== Tprn Taperin, Mus musculus [A2AI08] ==

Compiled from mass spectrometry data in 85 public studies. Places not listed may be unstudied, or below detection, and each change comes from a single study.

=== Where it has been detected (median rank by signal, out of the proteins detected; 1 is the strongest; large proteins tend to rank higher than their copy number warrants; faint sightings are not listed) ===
  intestinal crypts — no. 700 of 4100 (1 study)
  round spermatids — no. 1000 of 6100 (2 studies, 850 to 1200)
  colon epithelial cells — no. 1900 of 6800 (3 studies, 1500 to 3000)
  ileum — no. 1900 of 6100 (1 study)
  colon epithelium (Mus musculus with Citrobacter rodentium) — no. 2000 of 6300 (1 study)
  kidney medullary cells — no. 1900 of 4200 (1 study)
  distal colon — no. 2300 of 6000 (1 study)
  proximal colon — no. 2300 of 5900 (1 study)
  blastocyst — no. 2000 of 4400 (3 studies, 1600 to 2400)
  T-cell blasts — no. 1900 of 4100 (1 study)
  podocytes — no. 2900 of 7400 (1 study)
  intestinal epithelial cells — no. 3000 of 7300 (1 study)
  induced regulatory T cells — no. 2200 of 3800 (1 study)
  stomach — no. 3200 of 7700 (1 study)
  testis — no. 3400 of 8400 (3 studies, 3100 to 5600)
  small cell lung cancer cells — no. 2900 of 5700 (1 study)
  pancreatic cancer organoids — no. 2800 of 5100 (1 study)
  glomerulus — no. 3200 of 6300 (3 studies, 2500 to 4100)
  NIH-3T3 cells — no. 3000 of 5700 (1 study)
  intestine — no. 3500 of 7600 (3 studies, 3000 to 4800)
  cerebellum — no. 3200 of 6000 (3 studies, 1700 to 4800)
  small intestine epithelium — no. 3000 of 4900 (1 study)
  LM3 cells — no. 3400 of 5800 (1 study)
  kidney — no. 4200 of 9000 (2 studies)
  kidney tubules — no. 3500 of 6100 (2 studies, 3300 to 3800)
  corpus callosum — no. 3100 of 4500 (1 study)
  immortalized bone marrow-derived macrophages — no. 3400 of 5100 (1 study)
  embryonic stem cells — no. 4100 of 6800 (3 studies, 2400 to 4700)
  liver — no. 4500 of 7900 (2 studies, 2900 to 6100)
  spinal cord — no. 4300 of 6900 (1 study)
  colon — no. 4600 of 7500 (3 studies, 3100 to 4600)
  cytotoxic T cells — no. 4300 of 6600 (1 study)
  glomeruli — no. 5400 of 9700 (1 study)
  γδT17 cells — no. 4200 of 6100 (1 study)
  pancreatic cancer cells — no. 4600 of 7100 (1 study)
  embryonic fibroblasts — no. 4900 of 7700 (3 studies, 2800 to 5500)
  CD8+ T cells — no. 4600 of 6900 (3 studies, 4000 to 4700)
  T cells — no. 5100 of 7400 (1 study)
  striatum — no. 5900 of 8800 (1 study)
  hippocampus — no. 5900 of 8400 (1 study)
  brain — no. 6400 of 9700 (2 studies, 5900 to 6900)

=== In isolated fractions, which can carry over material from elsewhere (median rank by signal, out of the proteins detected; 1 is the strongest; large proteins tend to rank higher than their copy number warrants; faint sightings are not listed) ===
  T-cell blasts, exosomes — no. 710 of 3100 (1 study)
  RAW264.7 cells, phagosomes — no. 680 of 2800 (1 study)

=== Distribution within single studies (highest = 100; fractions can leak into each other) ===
  blastocyst 100, morula 92, 8-cell embryo 78, 4-cell embryo 66, down to MII oocytes 24
  cerebellum 100, hippocampus 24, cerebral cortex 13
  kidney 100, brain 43, liver 42

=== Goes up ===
  activated vs naive [primary B cells from mouse lymph nodes]: 3.9× (n=3)
  LPS and IL-4 (24 h) vs naive [CD19+ B cells sorted from lymph nodes of adult C57BL/6 mice]: 2.5× (n=3)
  anti-CD40 (40 h) vs naive [B cells purified from lymph nodes of adult C57BL/6 mice]: 1.7× (n=3)
  anti-CD40 + IL-4 (40 h) vs naive [B cells purified from lymph nodes of adult C57BL/6 mice]: 2.4× (n=3)
  anti-IgM (40 h) vs naive [B cells purified from lymph nodes of adult C57BL/6 mice]: 2× (n=3)
  anti-IgM + anti-CD40 (40 h) vs naive [B cells purified from lymph nodes of adult C57BL/6 mice]: 2× (n=3); this study has 2 more such comparisons
  blastocyst vs full-grown oocyte [blastocysts from C57BL/6J female x PWK/PhJ male mice, cultured in vitro from 8-cell embryos vs full-grown oocytes of C57BL/6J female mice]: 4.2× (n=2)
  4 weeks vs 1 week of age [brain of C57BL/6J mice]: 2× (n=9)
  wild-type C. rodentium-attached cells (6 dpi) vs uninfected [EpCAM+ colonic epithelial cells sorted from distal colon of C57BL/6 mice]: 1.7× (n=3)
  CRM12 C. rodentium-attached cells (6 dpi) vs uninfected [EpCAM+ colonic epithelial cells sorted from distal colon of C57BL/6 mice]: 1.6× (n=3)
  C. rodentium-attached vs non-attached cells, wild-type infection at 6 dpi [EpCAM+ colonic epithelial cells sorted from distal colon of C57BL/6 mice]: 2× (n=3)
  C. rodentium-attached vs non-attached cells, CRM12 infection at 6 dpi [EpCAM+ colonic epithelial cells sorted from distal colon of C57BL/6 mice]: 1.9× (n=3)
  Usp30 knockout vs wild type, both restimulated with anti-CD3 for 4.5 h [in vitro activated cytotoxic T lymphocytes from mouse, maintained in IL-2]: 1.5× (n=4)
  Foxn1 overexpression vs GFP control, both in hypoxia [cultured mouse keratinocytes co-cultured with dermal fibroblasts]: 2.1×
  hepatocyte Tsc1 knockout vs wild type [livers of adult female mice after 24 h fasting]: 1.6× (n=4)
  hepatocyte Tsc1 knockout with RagA GTP vs wild type [livers of adult female mice after 24 h fasting]: 2.3× (n=4)
  32 °C vs 37 °C, both in 350 mOsm/l medium [quiescent primary lung fibroblasts from mice, grown to confluence in culture]: 1.6× (n=2)
  osmotic stress (sucrose 450 mosm/L, 24 h) vs control medium, both mock transfected [mouse embryonic fibroblast (MEF) cells]: 2× (n=5)
  osmotic stress (sucrose 450 mosm/L, 24 h) vs control medium, both Bpgm knockdown [mouse embryonic fibroblast (MEF) cells]: 2.1× (n=5)
  postnatal day 10 vs day 5 [oocytes isolated from mouse ovaries]: 1.5× (n=6)
  early diplotene vs late pachytene spermatocytes [sorted male germ cells from mouse testis]: 4.1× (n=3)

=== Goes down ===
  rapamycin vs no rapamycin, both with anti-IgM + anti-CD40 + IL-4 [primary B cells from mouse lymph nodes, activated in culture]: 3.5× (n=3)
  methyl beta-cyclodextrin (6 h) vs vehicle [membrane fraction of bone marrow cells from INR leukemic mice cultured ex vivo]: 1.7× (n=3)
  DSS colitis day 80 vs healthy [decellularized extracellular matrix of colon from mice]: 2.3× (n=5)
  low arginine vs normal arginine medium, both with GCN2iB [mouse MBEC4 brain microvascular endothelial cells]: 1.7× (n=3)
  4F mini-oocytes (day 21) vs in vivo fully grown oocytes [oocyte-like cells (mini-oocytes) induced in culture from mouse embryonic stem cells vs fully grown oocytes collected from ovaries of mice]: 5.5× (n=3)
  8F mini-oocytes (day 21) vs in vivo fully grown oocytes [oocyte-like cells (mini-oocytes) induced in culture from mouse embryonic stem cells vs fully grown oocytes collected from ovaries of mice]: 3.1× (n=3)
  IFN-γ activation vs resting [phagosomes isolated from RAW264.7 mouse macrophages]: 5.4× (n=3)
  NHWD870 (4 mg/kg, 3 weeks) vs untreated [testis of six-week-old male C57 mice]: 1.5× (n=3)

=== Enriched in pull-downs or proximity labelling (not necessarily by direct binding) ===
  AP-2 alpha immunoprecipitation vs control IgG immunoprecipitation [anti-AP-2 alpha and control IgG immunoprecipitates from cerebellum of 8-week-old wild-type mice]: quantified only in AP-2 alpha IP (n=4)
  microcystin-LR beads vs empty beads, double knockout cells [microcystin-LR bead pull-downs from mouse embryonic fibroblasts]: 3.4× (n=3)
  Homer1 intrabody-TurboID vs control TurboID [biotinylated proteins captured from hippocampal CA1 pyramidal neurons of mice]: 6.1× (n=4)
  BirA*-ponsin proximity labelling vs BirA* alone [streptavidin pull-downs of biotinylated proteins from mouse im-PSC-C2 pancreatic fibroblasts]: quantified only in Ponsin bait (n=3)
  PP1γ antibody pull-down vs IgG control [anti-PP1γ immunoprecipitation from testis of adult C57BL/6 mice]: quantified only in PP1γ IP (n=3)

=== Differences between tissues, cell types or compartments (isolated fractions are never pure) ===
  kidney vs brain [Mus musculus]: 2.3× higher (n=2)
  kidney vs liver, ZT4 [Mus musculus nuclear extract]: 5.7× higher (n=3)
  kidney vs liver, ZT7 [Mus musculus nuclear extract]: 7.3× higher (n=3)
  kidney vs liver, ZT10 [Mus musculus nuclear extract]: 2.9× higher (n=3)
  TIS vs parental cell lysate [Mus musculus T-cell blasts]: 4.5× higher (n=3)
  exosomes vs parental cell lysate [Mus musculus T-cell blasts]: 13× higher (n=3)
  TIS vs parental cell lysate [Mus musculus T-cell blasts]: 8.2× higher (n=3)
  exosomes vs parental cell lysate [Mus musculus T-cell blasts]: 3.5× higher (n=3)

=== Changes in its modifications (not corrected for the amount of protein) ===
  S184 phosphorylation (A2AI08): Ybx1 shRNA knockdown vs non-targeting shRNA [mouse Ba/F3 pro-B cells expressing JAK2 V617F]: 1.7× lower (n=4)
  S184 phosphorylation (A2AI08): pilocarpine-induced status epilepticus vs mock treatment, both 24 h after, diazepam given to both [hippocampus of adult male C57BL/6N mice]: 1.4× higher (n=4)
  S184 phosphorylation (A2AI08): 32 °C vs 37 °C, both in 350 mOsm/l medium [quiescent primary lung fibroblasts from mice, grown to confluence in culture]: 1.4× higher (n=2)
  S184 phosphorylation (A2AI08): day 3 vs day 1 after plating, Erk1 R84H [mouse NIH3T3 cell clones stably expressing human Erk1]: 3.6× lower (n=3)
  S196 phosphorylation (A2AI08): etoposide (0.5 µM, 4 h) vs untreated [mouse embryonic stem cells grown in SILAC medium]: 2.2× lower (n=2)
  S297 and/or T300 phosphorylation (A2AI08): JAK2 V617F vs wild-type JAK2, both untreated [mouse Ba/F3 pro-B cells expressing JAK2]: 1.8× higher (n=4)
  S297 and/or T300 phosphorylation (A2AI08): EPO vs untreated, wild-type JAK2 [mouse Ba/F3 pro-B cells expressing JAK2]: 1.7× higher (n=4)
  S297 and/or T300 phosphorylation (A2AI08): ruxolitinib and EPO vs EPO alone, wild-type JAK2 [mouse Ba/F3 pro-B cells expressing JAK2]: 3.3× lower (n=4)
  S457 phosphorylation (A2AI08): 32 °C vs 37 °C, both in 350 mOsm/l medium [quiescent primary lung fibroblasts from mice, grown to confluence in culture]: 2× higher (n=2)
  S501 phosphorylation (A2AI08): 32 °C vs 37 °C, both in 350 mOsm/l medium [quiescent primary lung fibroblasts from mice, grown to confluence in culture]: 2.2× higher (n=2)
  Y593 phosphotyrosine (A2AI08): Fgfr2 lacking exon 18 vs full-length Fgfr2 [mouse NMuMG mammary epithelial cells stably expressing the indicated construct]: quantified only in Fgfr2-dE18 (n=3)